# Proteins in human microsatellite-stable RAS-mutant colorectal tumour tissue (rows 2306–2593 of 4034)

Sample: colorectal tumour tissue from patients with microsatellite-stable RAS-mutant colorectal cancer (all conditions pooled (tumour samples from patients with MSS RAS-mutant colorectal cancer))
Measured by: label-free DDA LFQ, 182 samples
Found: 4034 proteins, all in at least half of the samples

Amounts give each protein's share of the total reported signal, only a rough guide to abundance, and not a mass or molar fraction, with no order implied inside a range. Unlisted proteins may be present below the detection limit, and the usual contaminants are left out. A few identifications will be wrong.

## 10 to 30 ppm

| symbol | protein name |
| --- | --- |
| ABHD12 | Lysophosphatidylserine lipase ABHD12 |
| ABHD16A | Phosphatidylserine lipase ABHD16A |
| ABR | Active breakpoint cluster region-related protein |
| ACACA | Acetyl-CoA carboxylase 1 |
| ACTR1B | Beta-centractin |
| AGFG1 | Arf-GAP domain and FG repeat-containing protein 1 |
| AHNAK2 | Protein AHNAK2 |
| AIF1 | Allograft inflammatory factor 1 |
| AKAP12 | A-kinase anchor protein 12 |
| ALDH1A3 | Retinaldehyde dehydrogenase 3 |
| ALDOB | Fructose-bisphosphate aldolase B |
| ALG1 | Chitobiosyldiphosphodolichol beta-mannosyltransferase |
| ANK3 | Ankyrin-3 |
| ANKRD22 | Ankyrin repeat domain-containing protein 22 |
| AP3S1 | AP-3 complex subunit sigma-1 |
| APOBR | Apolipoprotein B receptor |
| APOL2 | Apolipoprotein L2 |
| APOO | MICOS complex subunit MIC26 |
| APOOL | MICOS complex subunit MIC27 |
| ARFGAP1 | ADP-ribosylation factor GTPase-activating protein 1 |
| ARFGAP3 | ADP-ribosylation factor GTPase-activating protein 3 |
| ARHGAP18 | Rho GTPase-activating protein 18 |
| ARHGEF7 | Rho guanine nucleotide exchange factor 7 |
| ARRB1 | Beta-arrestin-1 |
| ARSL | Arylsulfatase L |
| ASNS | Asparagine synthetase [glutamine-hydrolyzing] |
| ATG7 | Ubiquitin-like modifier-activating enzyme ATG7 |
| ATP2B1 | Plasma membrane calcium-transporting ATPase 1 |
| ATP6V1G1 | V-type proton ATPase subunit G 1 |
| ATP6V1H | V-type proton ATPase subunit H |
| ATXN10 | Ataxin-10 |
| BCKDHB | 2-oxoisovalerate dehydrogenase subunit beta, mitochondrial |
| BDH2 | Dehydrogenase/reductase SDR family member 6 |
| BPGM | Bisphosphoglycerate mutase |
| BRI3BP | BRI3-binding protein |
| BRIX1 | Ribosome biogenesis protein BRX1 homolog |
| BTF3L4 | Transcription factor BTF3 homolog 4 |
| C7 | Complement component C7 |
| C8B | Complement component C8 beta chain |
| CARMIL1 | F-actin-uncapping protein LRRC16A |
| CBR3 | Carbonyl reductase [NADPH] 3 |
| CDK11B | Cyclin-dependent kinase 11B |
| CGN | Cingulin |
| CHERP | Calcium homeostasis endoplasmic reticulum protein |
| CHTOP | Chromatin target of PRMT1 protein |
| CIB1 | Calcium and integrin-binding protein 1 |
| CLIP2 | CAP-Gly domain-containing linker protein 2 |
| CLYBL | Citramalyl-CoA lyase, mitochondrial |
| COPS8 | COP9 signalosome complex subunit 8 |
| COX17 | Cytochrome c oxidase copper chaperone |
| COX20 | Cytochrome c oxidase assembly protein COX20, mitochondrial |
| COX7A2L | Cytochrome c oxidase subunit 7A2-like, mitochondrial |
| CPVL | Probable serine carboxypeptidase CPVL |
| CSTF1 | Cleavage stimulation factor subunit 1 |
| CUL2 | Cullin-2 |
| CYBA | Cytochrome b-245 light chain |
| CYGB | Cytoglobin |
| CYP51A1 | Lanosterol 14-alpha demethylase |
| DBN1 | Drebrin |
| DBT | Lipoamide acyltransferase component of branched-chain alpha-keto acid dehydrogenase complex, mitochondrial |
| DCTN3 | Dynactin subunit 3 |
| DDX27 | Probable ATP-dependent RNA helicase DDX27 |
| DGAT1 | Diacylglycerol O-acyltransferase 1 |
| DGLUCY | D-glutamate cyclase, mitochondrial |
| DHCR24 | Delta(24)-sterol reductase |
| DHCR7 | 7-dehydrocholesterol reductase |
| DIAPH2 | Protein diaphanous homolog 2 |
| DNAJC13 | DnaJ homolog subfamily C member 13 |
| DNAJC2 | DnaJ homolog subfamily C member 2 |
| DNAJC7 | DnaJ homolog subfamily C member 7 |
| DOCK2 | Dedicator of cytokinesis protein 2 |
| DPP9 | Dipeptidyl peptidase 9 |
| DRG2 | Developmentally-regulated GTP-binding protein 2 |
| DTX3L | E3 ubiquitin-protein ligase DTX3L |
| DYNLL2 | Dynein light chain 2, cytoplasmic |
| EIF2B2 | Translation initiation factor eIF2B subunit beta |
| EIF2B4 | Translation initiation factor eIF2B subunit delta |
| EMG1 | Ribosomal RNA small subunit methyltransferase NEP1 |
| ENDOD1 | Endonuclease domain-containing 1 protein |
| ENPP4 | Bis(5'-adenosyl)-triphosphatase ENPP4 |
| EPB41L3 | Band 4.1-like protein 3 |
| EPS15L1 | Epidermal growth factor receptor substrate 15-like 1 |
| EPS8 | Epidermal growth factor receptor kinase substrate 8 |
| FAF2 | FAS-associated factor 2 |
| FAHD2A/FAHD2B | Oxaloacetate tautomerase FAHD2A, mitochondrial |
| FAM136A | Protein FAM136A |
| FAM50A | Protein FAM50A |
| FARP1 | FERM, ARHGEF and pleckstrin domain-containing protein 1 |
| FIP1L1 | Pre-mRNA 3'-end-processing factor FIP1 |
| FKBP15 | FK506-binding protein 15 |
| FKBP5 | Peptidyl-prolyl cis-trans isomerase FKBP5 |
| FN3K | Fructosamine-3-kinase |
| FN3KRP | Ketosamine-3-kinase |
| FNBP1L | Formin-binding protein 1-like |
| FUT3/FUT5 | 3-galactosyl-N-acetylglucosaminide 4-alpha-L-fucosyltransferase FUT3 |
| GALK2 | N-acetylgalactosamine kinase |
| GBF1 | Golgi-specific brefeldin A-resistance guanine nucleotide exchange factor 1 |
| GBP2 | Guanylate-binding protein 2 |
| GDA | Guanine deaminase |
| GGT5 | Glutathione hydrolase 5 proenzyme |
| GIGYF2 | GRB10-interacting GYF protein 2 |
| GIPC2 | PDZ domain-containing protein GIPC2 |
| GK/GK3 | Glycerol kinase |
| GMPR2 | GMP reductase 2 |
| GNL3 | Guanine nucleotide-binding protein-like 3 |
| GOLPH3L | Golgi phosphoprotein 3-like |
| GRN | Progranulin |
| GRWD1 | Glutamate-rich WD repeat-containing protein 1 |
| GSDMB | Gasdermin-B |
| GSDMD | Gasdermin-D |
| GSTM1 | Glutathione S-transferase Mu 1 |
| HERC4 | Probable E3 ubiquitin-protein ligase HERC4 |
| HK3 | Hexokinase-3 |
| HMGN2 | Non-histone chromosomal protein HMG-17 |
| HSPBP1 | Hsp70-binding protein 1 |
| IAH1 | Isoamyl acetate-hydrolyzing esterase 1 homolog |
| IFITM3 | Interferon-induced transmembrane protein 3 |
| IGBP1 | Immunoglobulin-binding protein 1 |
| IGHV3-72 | Immunoglobulin heavy variable 3-72 |
| IGHV4-38-2/IGHV4-30-4/IGHV4-61/… | Immunoglobulin heavy variable 4-38-2 |
| IGKV3D-11/IGKV3-11 | Immunoglobulin kappa variable 3D-11 |
| IPO9 | Importin-9 |
| ISG15 | Ubiquitin-like protein ISG15 |
| ITGB5 | Integrin beta-5 |
| KIFC1 | Kinesin-like protein KIFC1 |
| KPNA1 | Importin subunit alpha-5 |
| LAMTOR2 | Ragulator complex protein LAMTOR2 |
| LANCL2 | LanC-like protein 2 |
| LNPEP | Leucyl-cystinyl aminopeptidase |
| LSR | Lipolysis-stimulated lipoprotein receptor |
| MACF1 | Microtubule-actin cross-linking factor 1, isoforms 1/2/3/4/5 |
| MAOB | Amine oxidase [flavin-containing] B |
| MAP2K3 | Dual specificity mitogen-activated protein kinase kinase 3 |
| MBNL1 | Muscleblind-like protein 1 |
| MEMO1 | Protein MEMO1 |
| MICAL1 | [F-actin]-monooxygenase MICAL1 |
| MKI67 | Proliferation marker protein Ki-67 |
| MPDU1 | Mannose-P-dolichol utilization defect 1 protein |
| MRPL11 | Large ribosomal subunit protein uL11m |
| MRPL16 | Large ribosomal subunit protein uL16m |
| MRPL17 | Large ribosomal subunit protein bL17m |
| MRPL23 | Large ribosomal subunit protein uL23m |
| MRPL43 | Large ribosomal subunit protein mL43 |
| MRPL46 | Large ribosomal subunit protein mL46 |
| MRPS25 | Small ribosomal subunit protein mS25 |
| MRPS30 | Large ribosomal subunit protein mL65 |
| MRPS31 | Small ribosomal subunit protein mS31 |
| MRPS34 | Small ribosomal subunit protein mS34 |
| MRPS35 | Small ribosomal subunit protein mS35 |
| MRRF | Ribosome-recycling factor, mitochondrial |
| MSH6 | DNA mismatch repair protein Msh6 |
| MSRA | Mitochondrial peptide methionine sulfoxide reductase |
| MUC1 | Mucin-1 |
| MYADM | Myeloid-associated differentiation marker |
| NAXD | ATP-dependent (S)-NAD(P)H-hydrate dehydratase |
| NCF1/NCF1B/NCF1C | Neutrophil cytosol factor 1 |
| NCSTN | Nicastrin |
| NDUFA7 | NADH dehydrogenase [ubiquinone] 1 alpha subcomplex subunit 7 |
| NDUFAF4 | NADH dehydrogenase [ubiquinone] 1 alpha subcomplex assembly factor 4 |
| NDUFB11 | NADH dehydrogenase [ubiquinone] 1 beta subcomplex subunit 11, mitochondrial |
| NEDD8 | Ubiquitin-like protein NEDD8 |
| NFS1 | Cysteine desulfurase |
| NRBP1 | Nuclear receptor-binding protein |
| NRDC | Nardilysin |
| NUCKS1 | Nuclear ubiquitous casein and cyclin-dependent kinase substrate 1 |
| NUDT19 | Acyl-coenzyme A diphosphatase NUDT19 |
| NUP133 | Nuclear pore complex protein Nup133 |
| NUP35 | Nucleoporin NUP35 |
| OPLAH | 5-oxoprolinase |
| OSBPL8 | Oxysterol-binding protein-related protein 8 |
| PAWR | PRKC apoptosis WT1 regulator protein |
| PBLD | Phenazine biosynthesis-like domain-containing protein |
| PDPR | Pyruvate dehydrogenase phosphatase regulatory subunit, mitochondrial |
| PEF1 | Peflin |
| PFN2 | Profilin-2 |
| PGLYRP2 | N-acetylmuramoyl-L-alanine amidase |
| PGM2L1 | Glucose 1,6-bisphosphate synthase |
| PGP | Glycerol-3-phosphate phosphatase |
| PHF5A | PHD finger-like domain-containing protein 5A |
| PIP4K2A | Phosphatidylinositol 5-phosphate 4-kinase type-2 alpha |
| PITHD1 | PITH domain-containing protein 1 |
| PLD3 | 5'-3' exonuclease PLD3 |
| PLEK | Pleckstrin |
| PMVK | Phosphomevalonate kinase |
| PNN | Pinin |
| POLR1C | DNA-directed RNA polymerases I and III subunit RPAC1 |
| POLR2A | DNA-directed RNA polymerase II subunit RPB1 |
| POLR2B | DNA-directed RNA polymerase II subunit RPB2 |
| POLR2H | DNA-directed RNA polymerases I, II, and III subunit RPABC3 |
| PPP1CC | Serine/threonine-protein phosphatase PP1-gamma catalytic subunit |
| PPP1R2/PPP1R2B | Protein phosphatase inhibitor 2 |
| PPP6C | Serine/threonine-protein phosphatase 6 catalytic subunit |
| PPP6R3 | Serine/threonine-protein phosphatase 6 regulatory subunit 3 |
| PREB | Guanine nucleotide-exchange factor SEC12 |
| PRKCA | Protein kinase C alpha type |
| PRP4K | Serine/threonine-protein kinase PRP4 homolog |
| PRPS1 | Ribose-phosphate pyrophosphokinase 1 |
| PRPSAP1 | Phosphoribosyl pyrophosphate synthase-associated protein 1 |
| PRRC2C | Protein PRRC2C |
| PRXL2A | Peroxiredoxin-like 2A |
| PTP4A2 | Protein tyrosine phosphatase type IVA 2 |
| PTPRF | Receptor-type tyrosine-protein phosphatase F |
| PXN | Paxillin |
| PYM1 | Partner of Y14 and mago |
| RAB25 | Ras-related protein Rab-25 |
| RAB31 | Ras-related protein Rab-31 |
| RAB32 | Ras-related protein Rab-32 |
| RAB3GAP2 | Rab3 GTPase-activating protein non-catalytic subunit |
| RABL6 | Rab-like protein 6 |
| RAD23A | UV excision repair protein RAD23 homolog A |
| RBM17 | Splicing factor 45 |
| RBM4 | RNA-binding protein 4 |
| RFC4 | Replication factor C subunit 4 |
| RFTN1 | Raftlin |
| RHOT2 | Mitochondrial Rho GTPase 2 |
| RIDA | 2-iminobutanoate/2-iminopropanoate deaminase |
| RMDN1 | Regulator of microtubule dynamics protein 1 |
| RNF114 | E3 ubiquitin-protein ligase RNF114 |
| RPAP3 | RNA polymerase II-associated protein 3 |
| RPS27L | Ribosomal protein eS27-like |
| RRP12 | RRP12-like protein |
| RRS1 | Ribosome biogenesis regulatory protein homolog |
| RTCA | RNA 3'-terminal phosphate cyclase |
| SAA4 | Serum amyloid A-4 protein |
| SDCBP2 | Syntenin-2 |
| SEC16A | Protein transport protein Sec16A |
| SELENOF | Selenoprotein F |
| SERPINF2 | Alpha-2-antiplasmin |
| SETD3 | Actin-histidine N-methyltransferase |
| SF3B4 | Splicing factor 3B subunit 4 |
| SF3B5 | Splicing factor 3B subunit 5 |
| SHMT1 | Serine hydroxymethyltransferase, cytosolic |
| SKIC2 | Superkiller complex protein 2 |
| SLC25A20 | Mitochondrial carnitine/acylcarnitine carrier protein |
| SLC27A2 | Long-chain fatty acid transport protein 2 |
| SLC35A4 | SLC35A4 upstream open reading frame protein |
| SMARCA4 | SWI/SNF-related matrix-associated actin-dependent regulator of chromatin subfamily A member 4 |
| SMCHD1 | Structural maintenance of chromosomes flexible hinge domain-containing protein 1 |
| SNF8 | Vacuolar-sorting protein SNF8 |
| SNW1 | SNW domain-containing protein 1 |
| SNX27 | Sorting nexin-27 |
| SNX4 | Sorting nexin-4 |
| SON | Protein SON |
| SORBS3 | Vinexin |
| SPINT2 | Kunitz-type protease inhibitor 2 |
| SPRYD4 | SPRY domain-containing protein 4 |
| SPTA1 | Spectrin alpha chain, erythrocytic 1 |
| SPTB | Spectrin beta chain, erythrocytic |
| SPTLC1 | Serine palmitoyltransferase 1 |
| SPTLC2 | Serine palmitoyltransferase 2 |
| SQSTM1 | Sequestosome-1 |
| STAG2 | Cohesin subunit SA-2 |
| STAT6 | Signal transducer and activator of transcription 6 |
| STRBP | Spermatid perinuclear RNA-binding protein |
| STX4 | Syntaxin-4 |
| SULT1A1/SULT1A2 | Sulfotransferase 1A1 |
| SUMO1 | Small ubiquitin-related modifier 1 |
| SWAP70 | Switch-associated protein 70 |
| SYNE2 | Nesprin-2 |
| TGOLN2 | Trans-Golgi network integral membrane protein 2 |
| THEM6 | Protein THEM6 |
| TJP1 | Tight junction protein 1 |
| TKTL1 | Transketolase-like protein 1 |
| TMA7 | Translation machinery-associated protein 7 |
| TMX2 | Thioredoxin-related transmembrane protein 2 |
| TSPAN14 | Tetraspanin-14 |
| TSTD1 | Thiosulfate:glutathione sulfurtransferase |
| TTC1 | Tetratricopeptide repeat protein 1 |
| TUBG1/TUBG2 | Tubulin gamma-1 chain |
| TXN2 | Thioredoxin, mitochondrial |
| UAP1 | UDP-N-acetylhexosamine pyrophosphorylase |
| UBA5 | Ubiquitin-like modifier-activating enzyme 5 |
| UBQLN2 | Ubiquilin-2 |
| UBXN1 | UBX domain-containing protein 1 |
| UGT2B17 | UDP-glucuronosyltransferase 2B17 |
| UNC45A | Protein unc-45 homolog A |
| USP15 | Ubiquitin carboxyl-terminal hydrolase 15 |
| UTRN | Utrophin |
| VAMP8 | Vesicle-associated membrane protein 8 |
| VPS25 | Vacuolar protein-sorting-associated protein 25 |
| VPS4A | Vacuolar protein sorting-associated protein 4A |
| WARS2 | Tryptophan--tRNA ligase, mitochondrial |
| WASHC2A/WASHC2C | WASH complex subunit 2A |
| WDR18 | WD repeat-containing protein 18 |
| WDR5 | WD repeat-containing protein 5 |
| XPOT | Exportin-T |
| YAP1 | Transcriptional coactivator YAP1 |
| ZRANB2 | Zinc finger Ran-binding domain-containing protein 2 |